**XP_003355931.2 alpha-actinin-4 isoform X3 in Sus scrofa**

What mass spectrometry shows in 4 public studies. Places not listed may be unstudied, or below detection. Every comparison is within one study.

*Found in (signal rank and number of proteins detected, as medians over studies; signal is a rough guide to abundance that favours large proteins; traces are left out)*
* maxillary alveolar bone | rank 48 of 430 (1 study)
* heart | rank 100 of 1300 (2 studies)
* skeletal muscle (thigh) | rank 120 of 1700 (1 study)
* skeletal muscle (upper arm) | rank 120 of 1600 (1 study)
* skeletal muscle | rank 140 of 1800 (2 studies, 130 to 160)
* muscle satellite cells | rank 190 of 2700 (1 study)
* mandibular alveolar bone | rank 80 of 400 (1 study)
* triceps brachii muscle | rank 150 of 950 (1 study)
* biceps femoris muscle | rank 170 of 910 (1 study)